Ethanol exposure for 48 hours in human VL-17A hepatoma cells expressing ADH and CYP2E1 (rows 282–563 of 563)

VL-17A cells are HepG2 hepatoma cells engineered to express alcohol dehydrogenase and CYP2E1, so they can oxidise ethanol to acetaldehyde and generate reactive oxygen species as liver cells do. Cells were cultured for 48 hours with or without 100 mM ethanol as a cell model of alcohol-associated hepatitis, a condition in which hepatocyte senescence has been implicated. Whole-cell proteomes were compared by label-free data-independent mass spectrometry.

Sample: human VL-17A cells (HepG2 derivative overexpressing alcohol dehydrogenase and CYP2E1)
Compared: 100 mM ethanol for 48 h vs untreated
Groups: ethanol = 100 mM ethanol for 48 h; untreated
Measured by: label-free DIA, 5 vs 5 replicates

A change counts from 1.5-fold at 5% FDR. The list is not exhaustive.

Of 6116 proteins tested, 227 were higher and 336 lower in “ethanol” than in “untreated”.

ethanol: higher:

| gene | description | fold | consistent replicates |
| --- | --- | --- | --- |
| SHC1 | SHC-transforming protein 1 | 1.7x | 5/5 |
| PSAT1 | Phosphoserine aminotransferase | 1.7x | 5/5 |
| TMEM11 | Transmembrane protein 11, mitochondrial | 1.7x | 5/5 |
| IFNGR1 | Interferon gamma receptor 1 | 1.7x | 5/5 |
| FHL3 | Four and a half LIM domains protein 3 | 1.7x | 5/5 |
| TIMP1 | Metalloproteinase inhibitor 1 | 1.6x | 5/5 |
| ZNF622 | Cytoplasmic 60S subunit biogenesis factor ZNF622 | 1.6x | 5/5 |
| CSNK1G2 | Casein kinase I isoform gamma-2 | 1.6x | 5/5 |
| AKR1B10 | Aldo-keto reductase family 1 member B10 | 1.6x | 5/5 |
| AMOTL2 | Angiomotin-like protein 2 | 1.6x | 5/5 |
| TMCC1 | Transmembrane and coiled-coil domains protein 1 | 1.6x | 5/5 |
| PHLDA2 | Pleckstrin homology-like domain family A member 2 | 1.6x | 5/5 |
| BCAR1 | Breast cancer anti-estrogen resistance protein 1 | 1.6x | 5/5 |
| DNAJB4 | DnaJ homolog subfamily B member 4 | 1.6x | 5/5 |
| GDAP1 | Ganglioside-induced differentiation-associated protein 1 | 1.6x | 5/5 |
| GLRX2 | Glutaredoxin-2, mitochondrial | 1.6x | 5/5 |
| TMEM59 | Transmembrane protein 59 | 1.6x | 5/5 |
| CARNMT1 | Carnosine N-methyltransferase | 1.6x | 5/5 |
| RFFL | E3 ubiquitin-protein ligase rififylin | 1.6x | 5/5 |
| PVR | Poliovirus receptor | 1.6x | 5/5 |
| MCL1 | Induced myeloid leukemia cell differentiation protein Mcl-1 | 1.6x | 5/5 |
| STK11IP | Serine/threonine-protein kinase 11-interacting protein | 1.6x | 4/5 |
| SLC30A1 | Proton-coupled zinc antiporter SLC30A1 | 1.6x | 5/5 |
| IL32 | Interleukin-32 | 1.6x | 5/5 |
| MISP | Mitotic interactor and substrate of PLK1 | 1.6x | 5/5 |
| DDX31 | ATP-dependent DNA helicase DDX31 | 1.6x | 5/5 |
| PTTG1IP | Pituitary tumor-transforming gene 1 protein-interacting protein | 1.6x | 5/5 |
| NSUN4 | 5-cytosine rRNA methyltransferase NSUN4 | 1.6x | 5/5 |
| JMY | Junction-mediating and -regulatory protein | 1.6x | 5/5 |
| WDR89 | WD repeat-containing protein 89 | 1.6x | 5/5 |
| SFXN4 | Sideroflexin-4 | 1.6x | 5/5 |
| UBE2Z | Ubiquitin-conjugating enzyme E2 Z | 1.6x | 5/5 |
| ZNRF3 | E3 ubiquitin-protein ligase ZNRF3 | 1.6x | 5/5 |
| SLC25A22 | Mitochondrial glutamate carrier 1 | 1.6x | 5/5 |
| MKKS | Alternative protein MKKS | 1.6x | 5/5 |
| EIF1AD | Probable RNA-binding protein EIF1AD | 1.6x | 5/5 |
| TNPO1 | Transportin-1 | 1.6x | 5/5 |
| LYPLAL1 | Lysophospholipase-like protein 1 | 1.6x | 5/5 |
| REXO2 | Oligoribonuclease, mitochondrial | 1.6x | 5/5 |
| CCN1 | CCN family member 1 | 1.6x | 5/5 |
| MBP | Myelin basic protein | 1.6x | 5/5 |
| TOMM7 | Mitochondrial import receptor subunit TOM7 homolog | 1.6x | 5/5 |
| NOS3 | Nitric oxide synthase 3 | 1.6x | 4/5 |
| KCTD21 | BTB/POZ domain-containing protein KCTD21 | 1.6x | 5/5 |
| BBC3 | Bcl-2-binding component 3, isoforms 1/2 | 1.5x | 5/5 |
| EIF4EBP1 | Eukaryotic translation initiation factor 4E-binding protein 1 | 1.5x | 5/5 |
| TMEM126B | Complex I assembly factor TMEM126B, mitochondrial | 1.5x | 5/5 |
| MTMR6 | Phosphatidylinositol-3,5-bisphosphate 3-phosphatase MTMR6 | 1.5x | 5/5 |
| FAF2 | FAS-associated factor 2 | 1.5x | 5/5 |
| APLP2 | Amyloid beta precursor like protein 2 | 1.5x | 5/5 |
| VPS28 | Vacuolar protein sorting-associated protein 28 homolog | 1.5x | 5/5 |
| NPC1 | NPC intracellular cholesterol transporter 1 | 1.5x | 5/5 |
| HSD17B11 | Estradiol 17-beta-dehydrogenase 11 | 1.5x | 5/5 |
| TMEM192 | Transmembrane protein 192 | 1.5x | 5/5 |
| RNPC3 | RNA-binding region-containing protein 3 | 1.5x | 5/5 |
| ARL8B | ADP-ribosylation factor-like protein 8B | 1.5x | 5/5 |
| TOR4A | Torsin-4A | 1.5x | 5/5 |
| SLC25A6 | ADP/ATP translocase 3 | 1.5x | 5/5 |
| SLC25A20 | Mitochondrial carnitine/acylcarnitine carrier protein | 1.5x | 5/5 |
| WDR20 | WD repeat-containing protein 20 | 1.5x | 5/5 |
| MARS1 | Methionine--tRNA ligase, cytoplasmic | 1.5x | 5/5 |
| HK1 | Hexokinase-1 | 1.5x | 5/5 |
| TAMM41 | Phosphatidate cytidylyltransferase, mitochondrial | 1.5x | 5/5 |
| ARHGAP27 | Rho GTPase-activating protein 27 | 1.5x | 5/5 |
| TARS1 | Threonine--tRNA ligase 1, cytoplasmic | 1.5x | 5/5 |
| S100A13 | Protein S100-A13 | 1.5x | 5/5 |
| HELZ2 | 3'-5' exoribonuclease HELZ2 | 1.5x | 5/5 |
| FBLIM1 | Filamin-binding LIM protein 1 | 1.5x | 5/5 |
| CEMIP | Cell migration-inducing and hyaluronan-binding protein | 1.5x | 5/5 |
| TMEM70 | Transmembrane protein 70, mitochondrial | 1.5x | 5/5 |
| RRAS2 | Ras-related protein R-Ras2 | 1.5x | 5/5 |
| CEP97 | Centrosomal protein of 97 kDa | 1.5x | 5/5 |
| TMED2 | Transmembrane emp24 domain-containing protein 2 | 1.5x | 5/5 |
| NARS1 | Asparagine--tRNA ligase, cytoplasmic | 1.5x | 5/5 |
| PEF1 | Peflin | 1.5x | 5/5 |
| ABHD4 | (Lyso)-N-acylphosphatidylethanolamine lipase | 1.5x | 5/5 |
| SQOR | Sulfide:quinone oxidoreductase, mitochondrial | 1.5x | 5/5 |
| TRMU | Mitochondrial tRNA-specific 2-thiouridylase 1 | 1.5x | 5/5 |
| PIP5K1A | Phosphatidylinositol 4-phosphate 5-kinase type-1 alpha | 1.5x | 5/5 |
| PYGB | Glycogen phosphorylase, brain form | 1.5x | 5/5 |
| YARS2 | Tyrosine--tRNA ligase, mitochondrial | 1.5x | 5/5 |
| C1orf122 | Uncharacterized protein C1orf122 | 1.5x | 5/5 |
| DCUN1D5 | DCN1-like protein 5 | 1.5x | 5/5 |
| ABCC5 | ATP-binding cassette sub-family C member 5 | 1.5x | 5/5 |
| IRF9 | Interferon regulatory factor 9 | 1.5x | 5/5 |
| TMEM87B | Transmembrane protein 87B | 1.5x | 5/5 |
| CHKA | Choline kinase alpha | 1.5x | 5/5 |

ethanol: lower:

| symbol | name | fold | consistent replicates |
| --- | --- | --- | --- |
| FADS2 | Acyl-CoA 6-desaturase | 1.9x | 5/5 |
| LRG1 | Leucine-rich alpha-2-glycoprotein | 1.8x | 5/5 |
| CKS1B | Cyclin-dependent kinases regulatory subunit 1 | 1.8x | 5/5 |
| CHAF1B | Chromatin assembly factor 1 subunit B | 1.8x | 5/5 |
| RAB11FIP4 | Rab11 family-interacting protein 4 | 1.8x | 5/5 |
| RIF1 | Telomere-associated protein RIF1 | 1.8x | 5/5 |
| CDCA3 | Cell division cycle-associated protein 3 | 1.8x | 5/5 |
| EHBP1L1 | EH domain-binding protein 1-like protein 1 | 1.8x | 5/5 |
| P4HA2 | Prolyl 4-hydroxylase subunit alpha-2 | 1.8x | 5/5 |
| CKAP2 | Cytoskeleton-associated protein 2 | 1.8x | 5/5 |
| PRIM1 | DNA primase small subunit | 1.8x | 5/5 |
| WDHD1 | WD repeat and HMG-box DNA-binding protein 1 | 1.8x | 5/5 |
| ENTR1 | Endosome-associated-trafficking regulator 1 | 1.8x | 4/4 |
| FBRSL1 | Fibrosin-1-like protein | 1.8x | 5/5 |
| SPAG7 | Sperm-associated antigen 7 | 1.8x | 5/5 |
| SPINK1 | Serine protease inhibitor Kazal-type 1 | 1.8x | 5/5 |
| POLE4 | DNA polymerase epsilon subunit 4 | 1.8x | 4/4 |
| ZNF362 | Zinc finger protein 362 | 1.8x | 5/5 |
| EVI5 | Ecotropic viral integration site 5 protein homolog | 1.8x | 5/5 |
| PRKAR1A | cAMP-dependent protein kinase type I-alpha regulatory subunit | 1.8x | 5/5 |
| SYTL1 | Synaptotagmin-like protein 1 | 1.8x | 5/5 |
| SKI | Ski oncogene | 1.8x | 5/5 |
| SEC61B | Protein transport protein Sec61 subunit beta | 1.8x | 5/5 |
| FAM3B | Protein FAM3B | 1.8x | 3/3 |
| AKIRIN2 | Akirin-2 | 1.8x | 5/5 |
| KIF2C | Kinesin-like protein KIF2C | 1.8x | 5/5 |
| ALKBH7 | Alpha-ketoglutarate-dependent dioxygenase alkB homolog 7, mitochondrial | 1.8x | 5/5 |
| APOBEC3A/APOBEC3B | DNA dC->dU-editing enzyme APOBEC-3A | 1.8x | 5/5 |
| AGT | Angiotensinogen | 1.8x | 5/5 |
| PTOV1 | Prostate tumor-overexpressed gene 1 protein | 1.8x | 5/5 |
| NADK | NAD kinase | 1.8x | 5/5 |
| WEE1 | Wee1-like protein kinase | 1.8x | 4/4 |
| NARF | Nuclear prelamin A recognition factor | 1.8x | 5/5 |
| SLC39A5 | Zinc transporter ZIP5 | 1.8x | 5/5 |
| BRPF3 | Bromodomain and PHD finger-containing protein 3 | 1.8x | 5/5 |
| ATAD5 | ATPase family AAA domain-containing protein 5 | 1.8x | 5/5 |
| SORBS3 | Vinexin | 1.8x | 5/5 |
| ZMYM3 | Zinc finger MYM-type protein 3 | 1.8x | 5/5 |
| KPNA2 | Importin subunit alpha-1 | 1.8x | 5/5 |
| COBLL1 | Cordon-bleu protein-like 1 | 1.8x | 5/5 |
| HIRIP3 | HIRA-interacting protein 3 | 1.8x | 5/5 |
| GTF2I | General transcription factor II-I | 1.8x | 5/5 |
| TCF25 | Ribosome quality control complex subunit TCF25 | 1.7x | 5/5 |
| TFAP4 | Transcription factor AP-4 | 1.7x | 5/5 |
| TCEANC2 | Transcription elongation factor A N-terminal and central domain-containing protein 2 | 1.7x | 5/5 |
| MYO5C | Unconventional myosin-Vc | 1.7x | 5/5 |
| SKA2 | Spindle and kinetochore-associated protein 2 | 1.7x | 4/4 |
| CENPU | Centromere protein U | 1.7x | 5/5 |
| AKAP11 | A-kinase anchor protein 11 | 1.7x | 5/5 |
| SETD2 | Histone-lysine N-methyltransferase SETD2 | 1.7x | 5/5 |
| MAP4K4 | Mitogen-activated protein kinase kinase kinase kinase 4 | 1.7x | 5/5 |
| RBM3 | RNA-binding protein 3 | 1.7x | 5/5 |
| LRP1 | Prolow-density lipoprotein receptor-related protein 1 | 1.7x | 5/5 |
| PRPS2 | Ribose-phosphate pyrophosphokinase 2 | 1.7x | 5/5 |
| MGMT | Methylated-DNA--protein-cysteine methyltransferase | 1.7x | 5/5 |
| C4BPA | C4b-binding protein alpha chain | 1.7x | 5/5 |
| IL1RAP | Interleukin-1 receptor accessory protein | 1.7x | 5/5 |
| PTPRU | Receptor-type tyrosine-protein phosphatase U | 1.7x | 5/5 |
| REPIN1 | DNA-binding protein REPIN1 | 1.7x | 5/5 |
| LIN54 | Protein lin-54 homolog | 1.7x | 5/5 |
| SPDL1 | Protein Spindly | 1.7x | 5/5 |
| ZNF217 | Zinc finger protein 217 | 1.7x | 5/5 |
| PRKAR1B | cAMP-dependent protein kinase type I-beta regulatory subunit | 1.7x | 5/5 |
| ESPN | Espin | 1.7x | 5/5 |
| CEP192 | Centrosomal protein of 192 kDa | 1.7x | 5/5 |
| POLA1 | DNA polymerase alpha catalytic subunit | 1.7x | 5/5 |
| IL1RN | Interleukin-1 receptor antagonist protein | 1.7x | 5/5 |
| SULT1A2 | Sulfotransferase 1A2 | 1.7x | 5/5 |
| METTL26 | Methyltransferase-like 26 | 1.7x | 5/5 |
| FMO5 | Flavin-containing monooxygenase 5 | 1.7x | 5/5 |
| CST3 | Cystatin-C | 1.7x | 5/5 |
| PARD6G | Partitioning defective 6 homolog gamma | 1.7x | 5/5 |
| POLA2 | DNA polymerase alpha subunit B | 1.7x | 5/5 |
| CDC42EP4 | Cdc42 effector protein 4 | 1.7x | 5/5 |
| UNG | Uracil-DNA glycosylase | 1.7x | 5/5 |
| RRP36 | Ribosomal RNA processing protein 36 homolog | 1.7x | 5/5 |
| AFMID | Kynurenine formamidase | 1.7x | 5/5 |
| AEBP2 | Zinc finger protein AEBP2 | 1.7x | 5/5 |
| NSD2 | Histone-lysine N-methyltransferase NSD2 | 1.7x | 5/5 |
| MCM2 | DNA replication licensing factor MCM2 | 1.7x | 5/5 |
| L3MBTL2 | Lethal(3)malignant brain tumor-like protein 2 | 1.7x | 5/5 |
| FKBP9 | Peptidyl-prolyl cis-trans isomerase FKBP9 | 1.7x | 5/5 |
| JPT1 | Jupiter microtubule associated homolog 1 | 1.7x | 5/5 |
| TEX2 | Testis-expressed protein 2 | 1.7x | 5/5 |
| PHYH | Phytanoyl-CoA dioxygenase, peroxisomal | 1.7x | 5/5 |
| MTA1 | Metastasis-associated protein MTA1 | 1.7x | 5/5 |
| MATN3 | Matrilin-3 | 1.6x | 5/5 |
| KIF23 | Kinesin-like protein KIF23 | 1.6x | 5/5 |
| MCM4 | DNA replication licensing factor MCM4 | 1.6x | 5/5 |
| TNFAIP8L1 | Tumor necrosis factor alpha-induced protein 8-like protein 1 | 1.6x | 5/5 |
| CD74 | HLA class II histocompatibility antigen gamma chain | 1.6x | 5/5 |
| SERF2 | Small EDRK-rich factor 2 | 1.6x | 5/5 |
| TTC3 | E3 ubiquitin-protein ligase TTC3 | 1.6x | 5/5 |
| PDCD4 | Programmed cell death protein 4 | 1.6x | 5/5 |
| EHMT2 | Histone-lysine N-methyltransferase EHMT2 | 1.6x | 5/5 |
| CCDC85C | Coiled-coil domain-containing protein 85C | 1.6x | 5/5 |
| NCOR2 | Nuclear receptor corepressor 2 | 1.6x | 5/5 |
| CYREN | Cell cycle regulator of non-homologous end joining | 1.6x | 4/4 |
| H1-2 | Histone H1.2 | 1.6x | 5/5 |
| CIRBP | Cold-inducible RNA-binding protein | 1.6x | 5/5 |
| MCM5 | DNA replication licensing factor MCM5 | 1.6x | 5/5 |
| ATRX | Transcriptional regulator ATRX | 1.6x | 5/5 |
| TOP2A | DNA topoisomerase 2-alpha | 1.6x | 5/5 |
| LSS | Lanosterol synthase | 1.6x | 5/5 |
| ADD1 | Alpha-adducin | 1.6x | 5/5 |
| KANSL1 | KAT8 regulatory NSL complex subunit 1 | 1.6x | 5/5 |
| BLM | RecQ-like DNA helicase BLM | 1.6x | 4/4 |
| POLE | DNA polymerase epsilon catalytic subunit A | 1.6x | 5/5 |
| FAM111B | Serine protease FAM111B | 1.6x | 5/5 |
| FBLN1 | Fibulin-1 | 1.6x | 5/5 |
| EHMT1 | Histone-lysine N-methyltransferase EHMT1 | 1.6x | 5/5 |
| CALML4 | Calmodulin-like protein 4 | 1.6x | 5/5 |
| PHYHIPL | Phytanoyl-CoA hydroxylase-interacting protein-like | 1.6x | 5/5 |
| TRAFD1 | TRAF-type zinc finger domain-containing protein 1 | 1.6x | 5/5 |
| DIXDC1 | Dixin | 1.6x | 4/4 |
| LDB1 | LIM domain-binding protein 1 | 1.6x | 5/5 |
| CIP2A | Protein CIP2A | 1.6x | 5/5 |
| PKIG | cAMP-dependent protein kinase inhibitor gamma | 1.6x | 5/5 |
| CENPS | Centromere protein S | 1.6x | 5/5 |
| FCHSD2 | F-BAR and double SH3 domains protein 2 | 1.6x | 5/5 |
| IQSEC1 | IQ motif and SEC7 domain-containing protein 1 | 1.6x | 5/5 |
| L1RE1 | LINE-1 retrotransposable element ORF1 protein | 1.6x | 5/5 |
| BCAM | Basal cell adhesion molecule | 1.6x | 5/5 |
| LZTS2 | Leucine zipper putative tumor suppressor 2 | 1.6x | 5/5 |
| PRMT7 | Protein arginine N-methyltransferase 7 | 1.6x | 4/4 |
| PHC3 | Polyhomeotic-like protein 3 | 1.6x | 5/5 |
| NCAPD2 | Condensin complex subunit 1 | 1.6x | 5/5 |
| DOCK1 | Dedicator of cytokinesis protein 1 | 1.6x | 5/5 |
| SALL1 | Sal-like protein 1 | 1.6x | 5/5 |
| F10 | Coagulation factor X | 1.6x | 5/5 |
| KIFC1 | Kinesin-like protein KIFC1 | 1.6x | 5/5 |
| TOM1L2 | TOM1-like protein 2 | 1.6x | 5/5 |
| FAM76A | Protein FAM76A | 1.6x | 5/5 |
| FIGNL1 | Fidgetin-like protein 1 | 1.6x | 5/5 |
| CHD9 | Chromodomain-helicase-DNA-binding protein 9 | 1.6x | 5/5 |
| TLN2 | Talin-2 | 1.6x | 5/5 |
| SELENON | Selenoprotein N | 1.6x | 5/5 |
| HMG20B | SWI/SNF-related matrix-associated actin-dependent regulator of chromatin subfamily E member 1-related | 1.6x | 5/5 |
| RRM1 | Ribonucleoside-diphosphate reductase large subunit | 1.6x | 5/5 |
| IFT81 | Intraflagellar transport protein 81 homolog | 1.6x | 5/5 |
| RECQL4 | ATP-dependent DNA helicase Q4 | 1.6x | 2/2 |
| OXR1 | Oxidation resistance protein 1 | 1.6x | 5/5 |
| HDLBP | Vigilin | 1.6x | 5/5 |
| HAUS3 | HAUS augmin-like complex subunit 3 | 1.6x | 5/5 |
| CBX2 | Chromobox protein homolog 2 | 1.6x | 5/5 |
| USP34 | Ubiquitin carboxyl-terminal hydrolase 34 | 1.6x | 5/5 |
| NCOA2 | Nuclear receptor coactivator 2 | 1.6x | 5/5 |
| NMRAL1 | NmrA-like family domain-containing protein 1 | 1.6x | 5/5 |
| IFT74 | Intraflagellar transport protein 74 homolog | 1.6x | 5/5 |
| SYN3 | Synapsin-3 | 1.5x | 5/5 |
| RFC1 | Replication factor C subunit 1 | 1.5x | 5/5 |
| CAPRIN1 | Caprin-1 | 1.5x | 5/5 |
| UBR7 | Putative E3 ubiquitin-protein ligase UBR7 | 1.5x | 5/5 |
| TCEAL4 | Transcription elongation factor A protein-like 4 | 1.5x | 5/5 |
| HID1 | Protein HID1 | 1.5x | 5/5 |
| CCDC71 | Coiled-coil domain-containing protein 71 | 1.5x | 5/5 |
| HERC1 | Probable E3 ubiquitin-protein ligase HERC1 | 1.5x | 4/4 |
| B4GAT1 | Beta-1,4-glucuronyltransferase 1 | 1.5x | 5/5 |
| POGLUT3 | Protein O-glucosyltransferase 3 | 1.5x | 5/5 |
| NAB1 | NGFI-A-binding protein 1 | 1.5x | 5/5 |
| ZNF219 | Zinc finger protein 219 | 1.5x | 5/5 |
| SBF1 | Myotubularin-related protein 5 | 1.5x | 5/5 |
| ARAP1 | Arf-GAP with Rho-GAP domain, ANK repeat and PH domain-containing protein 1 | 1.5x | 5/5 |
| EPHB4 | Ephrin type-B receptor 4 | 1.5x | 5/5 |
| OBI1 | ORC ubiquitin ligase 1 | 1.5x | 5/5 |
| PRIMPOL | DNA-directed primase/polymerase protein | 1.5x | 5/5 |
| PALMD | Palmdelphin | 1.5x | 5/5 |
| KANSL3 | KAT8 regulatory NSL complex subunit 3 | 1.5x | 5/5 |
| RAD18 | E3 ubiquitin-protein ligase RAD18 | 1.5x | 5/5 |
| CCS | Copper chaperone for superoxide dismutase | 1.5x | 5/5 |
| CBX5 | Chromobox protein homolog 5 | 1.5x | 5/5 |
| DGKZ | Diacylglycerol kinase zeta | 1.5x | 5/5 |
| ACAP3 | Arf-GAP with coiled-coil, ANK repeat and PH domain-containing protein 3 | 1.5x | 5/5 |
| ZNF770 | Zinc finger protein 770 | 1.5x | 5/5 |
| RABL6 | Rab-like protein 6 | 1.5x | 5/5 |
| GATA4 | Transcription factor GATA-4 | 1.5x | 5/5 |
| MAP2K6 | Dual specificity mitogen-activated protein kinase kinase 6 | 1.5x | 4/4 |
| SBNO1 | Protein strawberry notch homolog 1 | 1.5x | 5/5 |
| CHCHD5 | Coiled-coil-helix-coiled-coil-helix domain-containing protein 5 | 1.5x | 5/5 |
| PDE4DIP | Myomegalin | 1.5x | 5/5 |
| CUEDC2 | CUE domain-containing protein 2 | 1.5x | 5/5 |
| FOXK2 | Forkhead box protein K2 | 1.5x | 5/5 |
| SCRIB | Protein scribble homolog | 1.5x | 5/5 |
| TMA7 | Translation machinery-associated protein 7 | 1.5x | 5/5 |
| PDLIM1 | PDZ and LIM domain protein 1 | 1.5x | 5/5 |
| PPP1R13B | Apoptosis-stimulating of p53 protein 1 | 1.5x | 5/5 |
| POLD1 | DNA polymerase delta catalytic subunit | 1.5x | 5/5 |
| PMS1 | PMS1 protein homolog 1 | 1.5x | 5/5 |
| PDZK1 | Na(+)/H(+) exchange regulatory cofactor NHE-RF3 | 1.5x | 5/5 |
| SUMF1 | Formylglycine-generating enzyme | 1.5x | 5/5 |
| ZNF106 | Zinc finger protein 106 | 1.5x | 5/5 |
| EPC2 | Enhancer of polycomb homolog 2 | 1.5x | 5/5 |
| WWP1 | NEDD4-like E3 ubiquitin-protein ligase WWP1 | 1.5x | 5/5 |
| REEP6 | Receptor expression-enhancing protein 6 | 1.5x | 5/5 |
| NCAPD3 | Condensin-2 complex subunit D3 | 1.5x | 5/5 |